NDUFB11 (NADH dehydrogenase [ubiquinone] 1 beta subcomplex subunit 11, mitochondrial), Felis catus

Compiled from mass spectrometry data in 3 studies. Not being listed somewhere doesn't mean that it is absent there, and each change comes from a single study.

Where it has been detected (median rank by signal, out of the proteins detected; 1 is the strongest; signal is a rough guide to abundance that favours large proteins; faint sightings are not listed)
  skeletal muscle | #240 of 2100 (1 study)
  heart | #200 of 530 (1 study)
  renal cortex | #1700 of 2600 (1 study)